## tRNA (guanine(26)-N(2))-dimethyltransferase (CTHT_0038300) in Chaetomium thermophilum [G0S8J4]

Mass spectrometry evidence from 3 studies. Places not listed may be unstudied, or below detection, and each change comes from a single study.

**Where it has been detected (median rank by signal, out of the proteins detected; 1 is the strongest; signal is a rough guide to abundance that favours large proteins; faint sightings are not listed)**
cultured cells; rank 1500 of 5000 (1 study)
mycelium; rank 1700 of 3700 (1 study)

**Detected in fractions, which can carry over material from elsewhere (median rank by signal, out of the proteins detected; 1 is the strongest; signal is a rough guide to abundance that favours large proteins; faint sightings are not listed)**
cultured cells, high-molecular-weight SEC fractions; rank 470 of 3000 (1 study)